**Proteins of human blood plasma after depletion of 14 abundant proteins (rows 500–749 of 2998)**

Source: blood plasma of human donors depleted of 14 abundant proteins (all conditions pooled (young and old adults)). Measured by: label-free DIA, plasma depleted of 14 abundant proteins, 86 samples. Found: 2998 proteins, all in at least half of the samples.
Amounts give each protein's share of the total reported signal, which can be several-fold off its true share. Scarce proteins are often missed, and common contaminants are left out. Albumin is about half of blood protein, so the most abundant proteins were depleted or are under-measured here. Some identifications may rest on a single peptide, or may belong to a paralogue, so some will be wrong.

Rank	Symbol	Description	Share (ppm)	Detected in
500	GPNMB	Transmembrane glycoprotein NMB	14	86/86
501	GFRA1	GDNF family receptor alpha-1	14	83/86
502	GNPTG	N-acetylglucosamine-1-phosphotransferase subunit gamma	14	86/86
503	CDH6	Cadherin-6	14	86/86
504	CNTN3	Contactin-3	14	86/86
505	RAB11B	Ras-related protein Rab-11B	14	86/86
506	YWHAE	14-3-3 protein epsilon	14	86/86
507	ENPEP	Glutamyl aminopeptidase	14	86/86
508	ACTN3	Alpha-actinin-3	14	86/86
509	NEGR1	Neuronal growth regulator 1	14	86/86
510	ENDOD1	Endonuclease domain-containing 1 protein	14	86/86
511	TMEM212	Transmembrane protein 212	14	86/86
512	CADM1	Cell adhesion molecule 1	14	86/86
513	CALD1	Caldesmon	13	86/86
514	NIT1	Deaminated glutathione amidase	13	84/86
515	PSMA4	Proteasome subunit alpha type-4	13	86/86
516	COL1A1	Collagen alpha-1(I) chain	13	86/86
517	FBN2	Fibrillin-2	13	84/86
518	MARCO	Macrophage receptor MARCO	13	86/86
519	NRP2	Neuropilin-2	13	86/86
520	MAN2A2	Alpha-mannosidase 2x	13	86/86
521	UBB/UBC/RPS27A/…	Polyubiquitin-B	13	86/86
522	PTPRM	Receptor-type tyrosine-protein phosphatase mu	13	86/86
523	BIN2	Bridging integrator 2	13	86/86
524	SUSD5	Sushi domain-containing protein 5	13	86/86
525	PRDX1	Peroxiredoxin-1	13	86/86
526	PLD4	5'-3' exonuclease PLD4	13	86/86
527	PRCP	Lysosomal Pro-X carboxypeptidase	12	86/86
528	CORO1C	Coronin-1C	12	86/86
529	REG1A	Lithostathine-1-alpha	12	86/86
530	MMP9	Matrix metalloproteinase-9	12	86/86
531	IGDCC4	Immunoglobulin superfamily DCC subclass member 4	12	86/86
532	AMY1B/AMY1C/AMY1A	Alpha-amylase 1B	12	86/86
533	CAPZA2	F-actin-capping protein subunit alpha-2	12	86/86
534	NOTUM	Palmitoleoyl-protein carboxylesterase NOTUM	12	86/86
535	S100A4	Protein S100-A4	12	86/86
536	MERTK	Tyrosine-protein kinase Mer	12	86/86
537	EXTL2	Exostosin-like 2	12	86/86
538	SVEP1	Sushi, von Willebrand factor type A, EGF and pentraxin domain-containing protein 1	12	86/86
539	TIMP2	Metalloproteinase inhibitor 2	12	86/86
540	ACTR2	Actin-related protein 2	12	86/86
541	EXT1	Exostosin-1	12	86/86
542	CAPN1	Calpain-1 catalytic subunit	12	86/86
543	ADAMTSL2	ADAMTS-like protein 2	12	86/86
544	GRN	Progranulin	12	86/86
545	YWHAZ	14-3-3 protein zeta/delta	12	86/86
546	TGFBR3	Transforming growth factor beta receptor type 3	12	86/86
547	TCP1	T-complex protein 1 subunit alpha	12	86/86
548	LAMA2	Laminin subunit alpha-2	11	86/86
549	PSMA1	Proteasome subunit alpha type-1	11	86/86
550	ALAD	Delta-aminolevulinic acid dehydratase	11	86/86
551	TPM1	Tropomyosin alpha-1 chain	11	86/86
552	PAPLN	Papilin	11	86/86
553	IGHA1	Immunoglobulin heavy constant alpha 1	11	86/86
554	CNPY3	Protein canopy homolog 3	11	86/86
555	PODXL	Podocalyxin	11	86/86
556	PAMR1	Inactive serine protease PAMR1	11	86/86
557	PLXNB2	Plexin-B2	11	86/86
558	ART4	Ecto-ADP-ribosyltransferase 4	11	86/86
559	PDGFRB	Platelet-derived growth factor receptor beta	11	86/86
560	YWHAG	14-3-3 protein gamma	11	86/86
561	ICOSLG	ICOS ligand	11	86/86
562	SELP	P-selectin	11	86/86
563	HEXA	Beta-hexosaminidase subunit alpha	11	86/86
564	FGL2	Fibroleukin	11	86/86
565	SMPDL3A	Cyclic GMP-AMP phosphodiesterase SMPDL3A	11	86/86
566	LAMB2	Laminin subunit beta-2	11	86/86
567	SIGLEC14	Sialic acid-binding Ig-like lectin 14	11	86/86
568	EGFR	Epidermal growth factor receptor	11	86/86
569	ARPC2	Actin-related protein 2/3 complex subunit 2	11	86/86
570	CES1	Liver carboxylesterase 1	11	86/86
571	NOTCH1	Neurogenic locus notch homolog protein 1	11	86/86
572	ECM2	Extracellular matrix protein 2	10	86/86
573	VNN2	Pantetheine hydrolase VNN2	10	64/86
574	GOLM1	Golgi membrane protein 1	10	86/86
575	SECTM1	Secreted and transmembrane protein 1	10	86/86
576	BPGM	Bisphosphoglycerate mutase	10	86/86
577	TFRC	Transferrin receptor protein 1	10	86/86
578	P0DOX2	Immunoglobulin alpha-2 heavy chain	10	86/86
579	B4GALT1	Beta-1,4-galactosyltransferase 1	10	86/86
580	TNFRSF11B	Tumor necrosis factor receptor superfamily member 11B	10	85/86
581	PON3	Serum paraoxonase/lactonase 3	10	86/86
582	BIN1	Myc box-dependent-interacting protein 1	10	86/86
583	APMAP	Adipocyte plasma membrane-associated protein	10	86/86
584	SELENOF	Selenoprotein F	9.9	86/86
585	CST3	Cystatin-C	9.9	86/86
586	FGFR1	Fibroblast growth factor receptor 1	9.9	86/86
587	RTN4RL2	Reticulon-4 receptor-like 2	9.9	86/86
588	SERPINA11	Serpin A11	9.9	86/86
589	CHI3L1	Chitinase-3-like protein 1	9.9	86/86
590	YWHAB	14-3-3 protein beta/alpha	9.8	86/86
591	NOMO2	BOS complex subunit NOMO2	9.7	86/86
592	CAPZB	F-actin-capping protein subunit beta	9.6	86/86
593	PGAM1	Phosphoglycerate mutase 1	9.6	86/86
594	GMFG	Glia maturation factor gamma	9.4	86/86
595	SENP5	Sentrin-specific protease 5	9.4	77/86
596	TGOLN2	Trans-Golgi network integral membrane protein 2	9.3	86/86
597	TCN2	Transcobalamin-2	9.2	86/86
598	YWHAQ	14-3-3 protein theta	9.1	86/86
599	FCN2	Ficolin-2	9	86/86
600	PSMD13	26S proteasome non-ATPase regulatory subunit 13	9	86/86
601	PLCH1	1-phosphatidylinositol 4,5-bisphosphate phosphodiesterase eta-1	9	86/86
602	HSP90AB1	Heat shock protein HSP 90-beta	9	86/86
603	MPO	Myeloperoxidase	8.9	86/86
604	EEF1A1/EEF1A1P5	Elongation factor 1-alpha 1	8.9	86/86
605	EIF4A2	Eukaryotic initiation factor 4A-II	8.8	86/86
606	TIGD1	Tigger transposable element-derived protein 1	8.8	86/86
607	LILRB5	Leukocyte immunoglobulin-like receptor subfamily B member 5	8.8	86/86
608	CHGA	Chromogranin-A	8.8	86/86
609	CDH11	Cadherin-11	8.8	86/86
610	COL12A1	Collagen alpha-1(XII) chain	8.8	86/86
611	EHD3	EH domain-containing protein 3	8.7	86/86
612	HSP90AB4P	Putative heat shock protein HSP 90-beta 4	8.7	86/86
613	CHIT1	Chitotriosidase-1	8.6	86/86
614	MENT	Protein MENT	8.6	86/86
615	HLA-A	HLA class I histocompatibility antigen, A alpha chain	8.6	86/86
616	CSRP1	Cysteine and glycine-rich protein 1	8.6	86/86
617	FCN1	Ficolin-1	8.5	86/86
618	A2ML1	Alpha-2-macroglobulin-like protein 1	8.5	84/86
619	CFHR4	Complement factor H-related protein 4	8.5	86/86
620	ZG16	Zymogen granule membrane protein 16	8.4	86/86
621	CTSZ	Cathepsin Z	8.4	86/86
622	ST6GAL1	Beta-galactoside alpha-2,6-sialyltransferase 1	8.4	86/86
623	CAPZA1	F-actin-capping protein subunit alpha-1	8.4	86/86
624	ORM1	Alpha-1-acid glycoprotein 1	8.3	86/86
625	SFTPA2/SFTPA1	Pulmonary surfactant-associated protein A2	8.3	86/86
626	ITGA2B	Integrin alpha-IIb	8.3	86/86
627	PGD	6-phosphogluconate dehydrogenase, decarboxylating	8.2	86/86
628	ERAP1	Endoplasmic reticulum aminopeptidase 1	8.2	86/86
629	SPON1	Spondin-1	8.2	86/86
630	CD46	Membrane cofactor protein	8.1	86/86
631	CCL16	C-C motif chemokine 16	8	86/86
632	NTRK2	BDNF/NT-3 growth factors receptor	8	86/86
633	ALPL	Alkaline phosphatase, tissue-nonspecific isozyme	7.9	86/86
634	HSP90AA1	Heat shock protein HSP 90-alpha	7.9	86/86
635	ARPC3	Actin-related protein 2/3 complex subunit 3	7.9	86/86
636	AGRN	Agrin	7.9	86/86
637	PSMA7	Proteasome subunit alpha type-7	7.8	86/86
638	ADH1C	Alcohol dehydrogenase 1C	7.8	86/86
639	PSMB2	Proteasome subunit beta type-2	7.8	86/86
640	PTPRK	Receptor-type tyrosine-protein phosphatase kappa	7.8	86/86
641	IGKV4-1	Immunoglobulin kappa variable 4-1	7.7	86/86
642	MGAT1	Alpha-1,3-mannosyl-glycoprotein 2-beta-N-acetylglucosaminyltransferase	7.7	86/86
643	OSCAR	Osteoclast-associated immunoglobulin-like receptor	7.7	86/86
644	UBE2N	Ubiquitin-conjugating enzyme E2 N	7.7	86/86
645	AGA	N(4)-(beta-N-acetylglucosaminyl)-L-asparaginase	7.7	86/86
646	SPON2	Spondin-2	7.6	86/86
647	LAMC1	Laminin subunit gamma-1	7.6	86/86
648	SRGN	Serglycin	7.6	86/86
649	IDS	Iduronate 2-sulfatase	7.6	86/86
650	PGM1	Phosphoglucomutase-1	7.6	86/86
651	GANAB	Neutral alpha-glucosidase AB	7.6	86/86
652	L1CAM	Neural cell adhesion molecule L1	7.6	86/86
653	P0DOX5	Immunoglobulin gamma-1 heavy chain	7.6	86/86
654	NECTIN1	Nectin-1	7.5	86/86
655	GALNT2	Polypeptide N-acetylgalactosaminyltransferase 2	7.5	86/86
656	FKBP1A	Peptidyl-prolyl cis-trans isomerase FKBP1A	7.5	86/86
657	LGALS1	Galectin-1	7.5	86/86
658	PRDX6	Peroxiredoxin-6	7.5	86/86
659	CD248	Endosialin	7.5	86/86
660	MAPRE2	Microtubule-associated protein RP/EB family member 2	7.5	86/86
661	G6PD	Glucose-6-phosphate 1-dehydrogenase	7.4	86/86
662	OLFM2	Noelin-2	7.4	86/86
663	RASA1	Ras GTPase-activating protein 1	7.4	85/86
664	CEP192	Centrosomal protein of 192 kDa	7.3	86/86
665	CTSL	Procathepsin L	7.3	86/86
666	SUSD2	Sushi domain-containing protein 2	7.3	86/86
667	ASAH1	Acid ceramidase	7.2	86/86
668	TIMD4	T-cell immunoglobulin and mucin domain-containing protein 4	7.2	86/86
669	ATF6B	Cyclic AMP-dependent transcription factor ATF-6 beta	7.2	86/86
670	YWHAH	14-3-3 protein eta	7.2	86/86
671	SLPI	Antileukoproteinase	7.1	86/86
672	ZG16B	Pancreatic adenocarcinoma up-regulated factor	7	86/86
673	PLA2G15	Lysosomal phospholipase A and acyltransferase	7	86/86
674	PSMB6	Proteasome subunit beta type-6	6.9	86/86
675	RNASET2	Ribonuclease T2	6.9	86/86
676	B3GAT3	Galactosylgalactosylxylosylprotein 3-beta-glucuronosyltransferase 3	6.9	86/86
677	NTM	Neurotrimin	6.9	86/86
678	GDI1	Rab GDP dissociation inhibitor alpha	6.9	86/86
679	IL6R	Interleukin-6 receptor subunit alpha	6.9	86/86
680	SPTA1	Spectrin alpha chain, erythrocytic 1	6.8	86/86
681	CUTA	Protein CutA	6.8	70/86
682	COL15A1	Collagen alpha-1(XV) chain	6.8	86/86
683	ATF6	Cyclic AMP-dependent transcription factor ATF-6 alpha	6.8	86/86
684	LIPC	Hepatic triacylglycerol lipase	6.7	86/86
685	TFPI	Tissue factor pathway inhibitor	6.7	86/86
686	OMD	Osteomodulin	6.6	86/86
687	CACNA2D2	Voltage-dependent calcium channel subunit alpha-2/delta-2	6.6	86/86
688	ANGPTL8	Angiopoietin-like protein 8	6.6	86/86
689	EFNA1	Ephrin-A1	6.6	86/86
690	COL1A2	Collagen alpha-2(I) chain	6.6	86/86
691	TWF2	Twinfilin-2	6.6	86/86
692	MYLK	Myosin light chain kinase, smooth muscle	6.6	86/86
693	CA3	Carbonic anhydrase 3	6.6	86/86
694	JAG2	Protein jagged-2	6.5	86/86
695	ARRB1	Beta-arrestin-1	6.5	86/86
696	LEAP2	Liver-expressed antimicrobial peptide 2	6.5	86/86
697	ERP44	Endoplasmic reticulum resident protein 44	6.5	86/86
698	SNCA	Alpha-synuclein	6.5	86/86
699	TPM3	Tropomyosin alpha-3 chain	6.5	86/86
700	GM2A	Ganglioside GM2 activator	6.5	86/86
701	PSMB1	Proteasome subunit beta type-1	6.5	86/86
702	CD84	SLAM family member 5	6.4	86/86
703	EPHA4	Ephrin type-A receptor 4	6.4	86/86
704	CPA3	Mast cell carboxypeptidase A	6.4	85/86
705	COL3A1	Collagen alpha-1(III) chain	6.4	86/86
706	SEPTIN7	Septin-7	6.4	86/86
707	CKB	Creatine kinase B-type	6.4	81/86
708	PMEL	Melanocyte protein PMEL	6.3	86/86
709	ASPN	Asporin	6.3	86/86
710	ARHGAP1	Rho GTPase-activating protein 1	6.3	86/86
711	SPINK5	Serine protease inhibitor Kazal-type 5	6.3	86/86
712	EIF5A	Eukaryotic translation initiation factor 5A-1	6.2	86/86
713	STIP1	Stress-induced-phosphoprotein 1	6.2	86/86
714	AK1	Adenylate kinase isoenzyme 1	6.2	86/86
715	PECAM1	Platelet endothelial cell adhesion molecule	6.2	86/86
716	HLA-C	HLA class I histocompatibility antigen, C alpha chain	6.1	86/86
717	S100A6	Protein S100-A6	6.1	86/86
718	COL5A1	Collagen alpha-1(V) chain	6.1	86/86
719	IGHD	Immunoglobulin heavy constant delta	6.1	83/86
720	DAG1	Dystroglycan 1	6	86/86
721	LMAN1	Protein ERGIC-53	6	86/86
722	ALDOC	Fructose-bisphosphate aldolase C	6	86/86
723	CTTN	Src substrate cortactin	6	86/86
724	LDLR	Low-density lipoprotein receptor	6	86/86
725	LSR	Lipolysis-stimulated lipoprotein receptor	6	86/86
726	HMCN2	Hemicentin-2	6	86/86
727	CLIC4	Chloride intracellular channel protein 4	6	86/86
728	DDT	D-dopachrome decarboxylase	6	86/86
729	HLA-B	HLA class I histocompatibility antigen, B alpha chain	6	86/86
730	ESD	S-formylglutathione hydrolase	5.9	86/86
731	ANXA5	Annexin A5	5.9	86/86
732	CST6	Cystatin-M	5.9	86/86
733	HSPB1	Heat shock protein beta-1	5.9	86/86
734	ESR1	Estrogen receptor	5.8	75/86
735	MRC2	C-type mannose receptor 2	5.8	86/86
736	KCTD12	BTB/POZ domain-containing protein KCTD12	5.8	86/86
737	ARPC5	Actin-related protein 2/3 complex subunit 5	5.8	86/86
738	TRHDE	Thyrotropin-releasing hormone-degrading ectoenzyme	5.8	86/86
739	ORM2	Alpha-1-acid glycoprotein 2	5.8	86/86
740	VAT1	Synaptic vesicle membrane protein VAT-1 homolog	5.8	86/86
741	FCGRT	IgG receptor FcRn large subunit p51	5.8	86/86
742	DDR1	Epithelial discoidin domain-containing receptor 1	5.8	86/86
743	ARPC1B	Actin-related protein 2/3 complex subunit 1B	5.8	86/86
744	TXNDC5	Thioredoxin domain-containing protein 5	5.7	86/86
745	VSIG4	V-set and immunoglobulin domain-containing protein 4	5.7	86/86
746	XPNPEP2	Xaa-Pro aminopeptidase 2	5.7	86/86
747	HYI	Putative hydroxypyruvate isomerase	5.7	86/86
748	BLMH	Bleomycin hydrolase	5.7	86/86
749	SPP1	Osteopontin	5.7	86/86